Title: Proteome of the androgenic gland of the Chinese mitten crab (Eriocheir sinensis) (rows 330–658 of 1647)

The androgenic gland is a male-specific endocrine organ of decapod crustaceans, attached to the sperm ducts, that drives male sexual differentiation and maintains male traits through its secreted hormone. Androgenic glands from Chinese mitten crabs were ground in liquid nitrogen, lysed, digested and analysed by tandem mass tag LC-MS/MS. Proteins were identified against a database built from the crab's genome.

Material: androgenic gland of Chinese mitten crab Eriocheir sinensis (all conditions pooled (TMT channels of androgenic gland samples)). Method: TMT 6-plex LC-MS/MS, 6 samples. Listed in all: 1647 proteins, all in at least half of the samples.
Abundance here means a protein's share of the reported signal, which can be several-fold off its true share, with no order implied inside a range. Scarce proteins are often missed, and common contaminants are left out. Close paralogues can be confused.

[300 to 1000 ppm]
- 4cl3 – Probable 4-coumarateCoA ligase 3 from Dictyostelium discoideum
- AADAT – Kynurenine/alpha-aminoadipate aminotransferase, mitochondrial from Homo sapiens
- AAEL006169 – Lysosomal aspartic protease from Aedes aegypti
- acat1-b – Acetyl-CoA acetyltransferase B, mitochondrial from Xenopus laevis
- Acly – ATP-citrate synthase from Mus musculus
- Acsl4 – Long-chain-fatty-acidCoA ligase 4 from Rattus norvegicus
- Actn – Alpha-actinin, sarcomeric from Drosophila melanogaster
- Actr1b – Beta-centractin from Mus musculus
- ADK – Adenosine kinase from Homo sapiens
- adssl1a – Adenylosuccinate synthetase isozyme 1 A from Salmo salar
- AGL – Glycogen debranching enzyme from Homo sapiens
- AGO2 – Protein argonaute-2 from Oryctolagus cuniculus
- AIFM1 – Apoptosis-inducing factor 1, mitochondrial from Homo sapiens
- ALDH3A2 – Fatty aldehyde dehydrogenase from Macaca fascicularis
- ALF – Anti-lipopolysaccharide factor from Portunus trituberculatus
- alpha-Man-Ia – Mannosyl-oligosaccharide alpha-1,2-mannosidase IA from Drosophila melanogaster
- Ampd2 – AMP deaminase 2 from Mus musculus
- Anpep – Aminopeptidase N from Mus musculus
- AP1B1 – AP-1 complex subunit beta-1 from Homo sapiens
- Ap1b1 – AP-1 complex subunit beta-1 from Mus musculus
- apex1 – DNA-(apurinic or apyrimidinic site) lyase from Danio rerio
- api5-b – Apoptosis inhibitor 5-B from Xenopus laevis
- apmap – Adipocyte plasma membrane-associated protein from Salmo salar
- Apod – Apolipoprotein D from Mus musculus
- aralar1 – Calcium-binding mitochondrial carrier protein Aralar1 from Drosophila melanogaster
- Arc-p34 – Probable actin-related protein 23 complex subunit 2 from Anopheles gambiae
- ARF1 – ADP-ribosylation factor 1 from Locusta migratoria
- Arl1 – ADP-ribosylation factor-like protein 1 from Drosophila melanogaster
- Arsb – Arylsulfatase B from Rattus norvegicus
- arx-1 – Actin-related protein 3 from Caenorhabditis elegans
- ASAH1 – Acid ceramidase from Pan troglodytes
- ASPH – Aspartyl/asparaginyl beta-hydroxylase from Homo sapiens
- ATPsynB – ATP synthase subunit b, mitochondrial from Drosophila melanogaster
- ATPsynD – ATP synthase subunit d, mitochondrial from Drosophila melanogaster
- ATPsyngamma – ATP synthase subunit gamma, mitochondrial from Drosophila melanogaster
- betaCOP – Coatomer subunit beta from Drosophila pseudoobscura
- BicD – Protein bicaudal D from Drosophila melanogaster
- Caf1 – Probable histone-binding protein Caf1 from Drosophila melanogaster
- CalpB – Calpain-B from Drosophila melanogaster
- CCG001434.1 – Guanine nucleotide-binding protein G(q) subunit alpha from Homarus americanus
- CCG009135.2 – Gelsolin, cytoplasmic from Homarus americanus
- CCG010184.2
- CCG014150.1 – Tubulin alpha-2 chain from Homarus americanus
- CCG016072.1 – Serine/threonine-protein kinase PknD
- CCG018603.1 – NADH dehydrogenase
- CCG023762.3
- CCG026066.1
- CCG027163.1
- CCG028073.1
- CCG031800.1 – Tropomyosin from Charybdis feriata
- CCG032506.1
- CCG036676.1 – Glycogen
- CCG038309.1 – Guanine nucleotide-binding protein G(q) subunit alpha from Homarus americanus
- CCG044648.1 – Alpha,alpha-trehalose-phosphate synthase
- CCG046994.1 – Ras-related protein O-Krev from Diplobatis ommata
- CCG047460.4
- CCG049887.1 – Cytochrome c oxidase subunit 4 isoform 2, mitochondrial from Thunnus obesus
- CCG051736.3 – microtubule-associated protein futsch-like isoform X12
- CCG054688.2 – 60S acidic ribosomal protein P1 from Artemia salina
- CCG055413.1 – Ras-related protein Rab-10 from Diplobatis ommata
- CCG061932.3 – uncharacterized protein LOC107217769
- CCG064827.1 – Succinyl-CoA ligase
- CCG064963.1 – NADH dehydrogenase
- CCG065015.1 – uncharacterized protein LOC107071033
- CCG066943.1 – Hemocytin from Bombyx mori
- CCG068587.1
- CCG070715.3 – Eukaryotic translation initiation factor 3 subunit H from Bombyx mori
- CCG073063.1
- CCG080526.1 – Histone H2A from Asterias rubens
- CCG081735.1 – predicted protein
- CCG082403.1 – N(4)-(Beta-N-acetylglucosaminyl)-L-asparaginase from Spodoptera frugiperda
- CCG082405.1
- Cct2 – T-complex protein 1 subunit beta from Mus musculus
- CD109 – CD109 antigen from Homo sapiens
- Cd151 – CD151 antigen from Rattus norvegicus
- CG16817 – Uncharacterized protein CG16817 from Drosophila melanogaster
- CG9132 – NECAP-like protein CG9132 from Drosophila melanogaster
- cgh-1 – ATP-dependent RNA helicase cgh-1 from Caenorhabditis elegans
- chid1 – Chitinase domain-containing protein 1 from Xenopus tropicalis
- Cin.36927 – ATP-dependent (S)-NAD(P)H-hydrate dehydratase from Ciona intestinalis
- CLINT1 – Clathrin interactor 1 from Homo sapiens
- Cndp2 – Cytosolic non-specific dipeptidase from Mus musculus
- Cnn3 – Calponin-3 from Rattus norvegicus
- copg2 – Coatomer subunit gamma-2 from Danio rerio
- cops5 – COP9 signalosome complex subunit 5 from Xenopus laevis
- Coro1a – Coronin-1A from Rattus norvegicus
- Cox5b – Cytochrome c oxidase subunit 5B, mitochondrial from Mus musculus
- cpa – F-actin-capping protein subunit alpha from Drosophila melanogaster
- Cpd – Carboxypeptidase D from Mus musculus
- Cpr – NADPHcytochrome P450 reductase from Drosophila melanogaster
- cpsf6 – Cleavage and polyadenylation specificity factor subunit 6 from Danio rerio
- CRYL1 – Lambda-crystallin homolog from Homo sapiens
- CSTA – Cystatin-A from Felis catus
- Cyp1 – Peptidyl-prolyl cis-trans isomerase from Drosophila melanogaster
- Dars – AspartatetRNA ligase, cytoplasmic from Rattus norvegicus
- dctn2 – Dynactin subunit 2 from Xenopus tropicalis
- DDX43 – Probable ATP-dependent RNA helicase DDX43 from Homo sapiens
- Decr1 – 2,4-dienoyl-CoA reductase, mitochondrial from Rattus norvegicus
- dhx9 – ATP-dependent RNA helicase A-like protein from Xenopus laevis
- Dnaja4 – DnaJ homolog subfamily A member 4 from Mus musculus
- DNAJB11 – DnaJ homolog subfamily B member 11 from Pongo abelii
- Dox-A2 – Probable 26S proteasome non-ATPase regulatory subunit 3 from Anopheles gambiae
- dym – Dymeclin from Xenopus laevis
- Eci2 – Enoyl-CoA delta isomerase 2, mitochondrial from Rattus norvegicus
- ECM29 – Proteasome-associated protein ECM29 homolog from Homo sapiens
- EHD3 – EH domain-containing protein 3 from Homo sapiens
- eIF-5A – Eukaryotic translation initiation factor 5A from Spodoptera frugiperda
- EIF1AY – Eukaryotic translation initiation factor 1A, Y-chromosomal from Homo sapiens
- eIF3-S8 – Eukaryotic translation initiation factor 3 subunit C from Aedes aegypti
- eif3k – Eukaryotic translation initiation factor 3 subunit K from Xenopus laevis
- EIF4G2 – Eukaryotic translation initiation factor 4 gamma 2 from Pongo abelii
- Elmod1 – ELMO domain-containing protein 1 from Mus musculus
- ENPP – Enterin neuropeptides from Aplysia californica
- Ensa – Alpha-endosulfine from Rattus norvegicus
- ESR16 – Ecdysteroid-regulated 16 kDa protein from Manduca sexta
- ETFB – Electron transfer flavoprotein subunit beta from Homo sapiens
- Ewsr1 – RNA-binding protein EWS from Mus musculus
- F40F8.1 – UMP-CMP kinase 2 from Caenorhabditis elegans
- F54C8.1 – Probable 3-hydroxyacyl-CoA dehydrogenase F54C8.1 from Caenorhabditis elegans
- FAAH2 – Fatty-acid amide hydrolase 2 from Homo sapiens
- FANCM – Fanconi anemia group M protein from Homo sapiens
- FAP – Prolyl endopeptidase FAP from Homo sapiens
- Fas3 – Fasciclin-3 from Drosophila melanogaster
- FERH – Ferritin subunit from Aedes aegypti
- fh – Fumarate hydratase, mitochondrial from Danio rerio
- Fib – rRNA 2-O-methyltransferase fibrillarin from Drosophila erecta
- fibcd1 – Fibrinogen C domain-containing protein 1 from Xenopus tropicalis
- Fit1 – Unc-112-related protein from Drosophila melanogaster
- FKBP2 – Peptidyl-prolyl cis-trans isomerase FKBP2 from Homo sapiens
- GalNAc-T2 – N-acetylgalactosaminyltransferase 7 from Drosophila melanogaster
- GALNT2 – Polypeptide N-acetylgalactosaminyltransferase 2 from Homo sapiens
- Ganab – Neutral alpha-glucosidase AB from Mus musculus
- GBE1 – 1,4-alpha-glucan-branching enzyme from Homo sapiens
- GBETA1 – Guanine nucleotide-binding protein G(I)/G(S)/G(T) subunit beta-1 from Homarus americanus
- Gcc2 – GRIP and coiled-coil domain-containing protein 2 from Mus musculus
- GK22419 – Methylthioribose-1-phosphate isomerase from Drosophila willistoni
- GOLGB1 – Golgin subfamily B member 1 from Homo sapiens
- GPX1 – Glutathione peroxidase from Schistosoma mansoni
- GSPT1 – Eukaryotic peptide chain release factor GTP-binding subunit ERF3A from Homo sapiens
- GstD1 – Glutathione S-transferase 1, isoform C from Anopheles gambiae
- GSTM2 – Glutathione S-transferase Mu 2 from Macaca fuscata
- Gstm2 – Glutathione S-transferase Mu 2 from Rattus norvegicus
- GYG2 – Glycogenin-2 from Homo sapiens
- HADH – Hydroxyacyl-coenzyme A dehydrogenase, mitochondrial from Homo sapiens
- Hadha – Trifunctional enzyme subunit alpha, mitochondrial from Rattus norvegicus
- Hadhb – Trifunctional enzyme subunit beta, mitochondrial from Rattus norvegicus
- hagh – Hydroxyacylglutathione hydrolase, mitochondrial from Danio rerio
- Hat1 – Histone acetyltransferase type B catalytic subunit from Mus musculus
- HDLBP – Vigilin from Homo sapiens
- Herc4 – Probable E3 ubiquitin-protein ligase HERC4 from Mus musculus
- Hex-t2 – Hexokinase type 2 from Drosophila melanogaster
- HEXA – Beta-hexosaminidase subunit alpha from Pongo abelii
- HEXDC – Hexosaminidase D from Homo sapiens
- Hnrnpf – Heterogeneous nuclear ribonucleoprotein F from Rattus norvegicus
- HNRNPR – Heterogeneous nuclear ribonucleoprotein R from Homo sapiens
- Hrb27C – Heterogeneous nuclear ribonucleoprotein 27C from Drosophila melanogaster
- Hsc70-5 – Heat shock 70 kDa protein cognate 5 from Drosophila melanogaster
- HSP90B1 – Endoplasmin from Canis lupus
- HYKK – Hydroxylysine kinase from Homo sapiens
- Iars – IsoleucinetRNA ligase, cytoplasmic from Mus musculus
- Ifi30 – Gamma-interferon-inducible lysosomal thiol reductase from Mus musculus
- igf2bp3 – Insulin-like growth factor 2 mRNA-binding protein 3 from Danio rerio
- IPO4 – Importin-4 from Homo sapiens
- KARS – LysinetRNA ligase from Cricetulus griseus
- LLGL1 – Lethal(2) giant larvae protein homolog 1 from Homo sapiens
- Macf1 – Microtubule-actin cross-linking factor 1 from Mus musculus
- mai-2 – ATPase inhibitor mai-2, mitochondrial from Caenorhabditis briggsae
- Mapre1 – Microtubule-associated protein RP/EB family member 1 from Mus musculus
- mcm2 – DNA replication licensing factor mcm2 from Xenopus tropicalis
- MCM6 – DNA replication licensing factor MCM6 from Homo sapiens
- Mdga2 – MAM domain-containing glycosylphosphatidylinositol anchor protein 2 from Rattus norvegicus
- Mgea5 – Protein O-GlcNAcase from Mus musculus
- MMEL1 – Membrane metallo-endopeptidase-like 1 from Homo sapiens
- mst101(2) – Axoneme-associated protein mst101(2) from Drosophila hydei
- mtap – S-methyl-5-thioadenosine phosphorylase from Xenopus tropicalis
- Mthfd1l – Monofunctional C1-tetrahydrofolate synthase, mitochondrial from Mus musculus
- MUC2 – Mucin-2 from Homo sapiens
- MUC5AC – Mucin-5AC from Homo sapiens
- MYH10 – Myosin-10 from Homo sapiens
- MYO6 – Unconventional myosin-VI from Gallus gallus
- Myo61F – Myosin-IB from Drosophila melanogaster
- nas-6 – Zinc metalloproteinase nas-6 from Caenorhabditis elegans
- NASP – Nuclear autoantigenic sperm protein from Homo sapiens
- ncapd2 – Condensin complex subunit 1 from Xenopus laevis
- NDUFS1 – NADH-ubiquinone oxidoreductase 75 kDa subunit, mitochondrial from Homo sapiens
- NEFH – Neurofilament heavy polypeptide from Homo sapiens
- New008914.1
- New016638.2
- New035697.1
- New036328.1
- New043619.1
- New051573.1 – FYVE and coiled-coil domain-containing protein 1-like
- New052189.1
- New083690.1 – GMP synthase
- New084905.1
- New085348.1
- Nme2 – Nucleoside diphosphate kinase B from Rattus norvegicus
- NOVA1 – RNA-binding protein Nova-1 from Macaca fascicularis
- nt5c2 – Cytosolic purine 5-nucleotidase from Xenopus tropicalis
- NUP205 – Nuclear pore complex protein Nup205 from Homo sapiens
- Os9 – Protein OS-9 from Mus musculus
- OXCT1 – Succinyl-CoA:3-ketoacid coenzyme A transferase 1, mitochondrial from Homo sapiens
- Pabp2 – Polyadenylate-binding protein 2 from Drosophila melanogaster
- PAPSS1 – Bifunctional 3-phosphoadenosine 5-phosphosulfate synthase 1 from Homo sapiens
- PCYOX1 – Prenylcysteine oxidase from Pongo abelii
- Pdcd6 – Programmed cell death protein 6 from Mus musculus
- PGAM2 – Phosphoglycerate mutase 2 from Homo sapiens
- PGD – 6-phosphogluconate dehydrogenase, decarboxylating from Homo sapiens
- Pgls – 6-phosphogluconolactonase from Rattus norvegicus
- PGM2 – Phosphoglucomutase-2 from Homo sapiens
- Pgrmc2 – Membrane-associated progesterone receptor component 2 from Rattus norvegicus
- Phax – Phosphorylated adapter RNA export protein from Mus musculus
- phc-2 – Pseudohemocyanin-2 from Homarus americanus
- pi4k2a – Phosphatidylinositol 4-kinase type 2-alpha from Danio rerio
- piwil2 – Piwi-like protein 2 from Danio rerio
- Pka-R2 – cAMP-dependent protein kinase type II regulatory subunit from Drosophila melanogaster
- Plaa – Phospholipase A-2-activating protein from Rattus norvegicus
- pnut – Protein peanut from Drosophila melanogaster
- POSTN – Periostin from Homo sapiens
- PPIB – Peptidyl-prolyl cis-trans isomerase B from Gallus gallus
- Ppm1b – Protein phosphatase 1B from Rattus norvegicus
- Ppn – Papilin from Drosophila melanogaster
- ppo – Phenoloxidase subunit 2 from Manduca sexta
- PPP2R5D – Serine/threonine-protein phosphatase 2A 56 kDa regulatory subunit delta isoform from Oryctolagus cuniculus
- PRDX3 – Thioredoxin-dependent peroxide reductase, mitochondrial from Homo sapiens
- Prdx4 – Peroxiredoxin-4 from Mus musculus
- PRMT5 – Protein arginine N-methyltransferase 5 from Homo sapiens
- Prosbeta6 – Proteasome subunit beta type-1 from Drosophila melanogaster
- PRPF8 – Pre-mRNA-processing-splicing factor 8 from Homo sapiens
- PRSS44 – Serine protease 44 from Homo sapiens
- Psma4 – Proteasome subunit alpha type-4 from Mus musculus
- Psma8 – Proteasome subunit alpha type-7-like from Mus musculus
- psmb3 – Proteasome subunit beta type-3 from Oncorhynchus mykiss
- psmb4 – Proteasome subunit beta type-4 from Xenopus laevis
- psmc3-a – 26S protease regulatory subunit 6A-A from Xenopus laevis
- Psmd1 – 26S proteasome non-ATPase regulatory subunit 1 from Mus musculus
- PSMD8 – 26S proteasome non-ATPase regulatory subunit 8 from Pongo abelii
- Psme3 – Proteasome activator complex subunit 3 from Mus musculus
- pug – C-1-tetrahydrofolate synthase, cytoplasmic from Drosophila melanogaster
- PUS7 – Pseudouridylate synthase 7 homolog from Homo sapiens
- Pxt – Chorion peroxidase from Drosophila melanogaster
- RAB14 – Ras-related protein Rab-14 from Gallus gallus
- Rab6 – Ras-related protein Rab6 from Drosophila melanogaster
- RAB7A – Ras-related protein Rab-7a from Canis lupus
- Rabep1 – Rab GTPase-binding effector protein 1 from Mus musculus
- rangap1 – Ran GTPase-activating protein 1 from Xenopus laevis
- rars – ArgininetRNA ligase, cytoplasmic from Xenopus tropicalis
- RCC1 – Regulator of chromosome condensation from Mesocricetus auratus
- Rnf40 – E3 ubiquitin-protein ligase BRE1B from Rattus norvegicus
- Rngtt – mRNA-capping enzyme from Mus musculus
- RnrL – Ribonucleoside-diphosphate reductase large subunit from Drosophila melanogaster
- RPL12 – 60S ribosomal protein L12 from Chinchilla lanigera
- RpL19 – 60S ribosomal protein L19 from Drosophila melanogaster
- rpl23 – 60S ribosomal protein L23 from Ictalurus punctatus
- Rpl26 – 60S ribosomal protein L26 from Mus musculus
- RpL28 – 60S ribosomal protein L28 from Drosophila melanogaster
- Rpl35 – 60S ribosomal protein L35 from Rattus norvegicus
- Rpn6 – 26S proteasome non-ATPase regulatory subunit 11 from Drosophila melanogaster
- RPS13 – 40S ribosomal protein S13 from Gallus gallus
- Rps16 – 40S ribosomal protein S16 from Rattus norvegicus
- rps20 – 40S ribosomal protein S20 from Xenopus laevis
- RpS29 – 40S ribosomal protein S29 from Lysiphlebus testaceipes
- Rpt2 – 26S protease regulatory subunit 4 from Drosophila melanogaster
- Rsf1 – RNA-binding protein Rsf1 from Drosophila melanogaster
- RTCA – RNA 3-terminal phosphate cyclase from Macaca fascicularis
- Sam-S – S-adenosylmethionine synthase from Drosophila melanogaster
- sbf2 – Myotubularin-related protein 13 from Xenopus laevis
- SBNO1 – Protein strawberry notch homolog 1 from Homo sapiens
- scaffold_17226_unigene_1 – Hemocyanin C chain from Panulirus interruptus
- scaffold_94259_unigene_1 – Annulin from Schistocerca americana
- SCP2 – Non-specific lipid-transfer protein from Oryctolagus cuniculus
- scyl1 – N-terminal kinase-like protein from Xenopus tropicalis
- sec61ab – Protein transport protein Sec61 subunit alpha isoform B from Oncorhynchus mykiss
- selenbp1-a – Selenium-binding protein 1-A from Xenopus laevis
- Sep1 – Septin-1 from Drosophila melanogaster
- Serbp1 – Plasminogen activator inhibitor 1 RNA-binding protein from Mus musculus
- SHMT2 – Serine hydroxymethyltransferase, mitochondrial from Homo sapiens
- sirt2 – NAD-dependent protein deacetylase sirtuin-2 from Danio rerio
- SJCHGC01960 – 10 kDa heat shock protein, mitochondrial from Schistosoma japonicum
- Skiv2l2 – Superkiller viralicidic activity 2-like 2 from Mus musculus
- Slc25a3 – Phosphate carrier protein, mitochondrial from Mus musculus
- slo – Calcium-activated potassium channel slowpoke from Drosophila melanogaster
- Smc1a – Structural maintenance of chromosomes protein 1A from Mus musculus
- smc4 – Structural maintenance of chromosomes protein 4 from Xenopus laevis
- smt1 – Probable cycloartenol-C-24-methyltransferase 1 from Dictyostelium discoideum
- SMU1 – WD40 repeat-containing protein SMU1 from Gallus gallus
- sn – Protein singed from Drosophila melanogaster
- Sptlc2 – Serine palmitoyltransferase 2 from Mus musculus
- sqh – Myosin regulatory light chain sqh from Drosophila melanogaster
- Srp54 – Signal recognition particle 54 kDa protein from Mus musculus
- SRP72 – Signal recognition particle subunit SRP72 from Homo sapiens
- SRRM2 – Serine/arginine repetitive matrix protein 2 from Homo sapiens
- Ssrp1 – FACT complex subunit SSRP1 from Mus musculus
- STAM – Signal transducing adapter molecule 1 from Homo sapiens
- STIP1 – Stress-induced-phosphoprotein 1 from Homo sapiens
- STUB1 – E3 ubiquitin-protein ligase CHIP from Homo sapiens
- SUCLG1 – Succinyl-CoA ligase subunit alpha, mitochondrial from Columba livia
- Syncrip – Heterogeneous nuclear ribonucleoprotein Q from Mus musculus
- TARDBP – TAR DNA-binding protein 43 from Homo sapiens
- TBL2 – Transducin beta-like protein 2 from Homo sapiens
- tdp2 – Tyrosyl-DNA phosphodiesterase 2 from Xenopus laevis
- TGas081o10.1 – Histone H3.2 from Xenopus tropicalis
- Tm1 – Tropomyosin-1, isoforms 9A/A/B from Drosophila melanogaster
- TM9SF4 – Transmembrane 9 superfamily member 4 from Pongo abelii
- TNR – Tenascin-R from Homo sapiens
- TOE1 – Target of EGR1 protein 1 from Homo sapiens
- TOMM70 – Mitochondrial import receptor subunit TOM70 from Homo sapiens
- Tpr – Nucleoprotein TPR from Mus musculus
- trip13 – Pachytene checkpoint protein 2 homolog from Danio rerio
- Trmt1l – TRMT1-like protein from Rattus norvegicus
- TRMT2A – tRNA (uracil-5-)-methyltransferase homolog A from Homo sapiens
- Trx-2 – Thioredoxin-2 from Drosophila yakuba
- TSC2 – Tuberin from Homo sapiens
- TSTA3 – GDP-L-fucose synthase from Cricetulus griseus
- U2af50 – Splicing factor U2AF 50 kDa subunit from Drosophila melanogaster
- UBA2 – SUMO-activating enzyme subunit 2 from Homo sapiens
- Ubc2 – Ubiquitin-conjugating enzyme E2-24 kDa from Drosophila melanogaster
- UBR2 – E3 ubiquitin-protein ligase UBR2 from Homo sapiens
- Ubtf – Nucleolar transcription factor 1 from Rattus norvegicus
- ubxn1-a – UBX domain-containing protein 1-A from Xenopus laevis
- Upp1 – Uridine phosphorylase 1 from Mus musculus
- uzip – Protein unzipped from Drosophila melanogaster
- Vbp1 – Prefoldin subunit 3 from Mus musculus
- vcp – Transitional endoplasmic reticulum ATPase from Danio rerio
- Vha55 – V-type proton ATPase subunit B from Drosophila melanogaster
- VhaAC39-1 – V-type proton ATPase subunit d 1 from Drosophila melanogaster
- VhaSFD – V-type proton ATPase subunit H from Drosophila melanogaster
- VWA5A – von Willebrand factor A domain-containing protein 5A from Homo sapiens
- Znfx1 – NFX1-type zinc finger-containing protein 1 from Mus musculus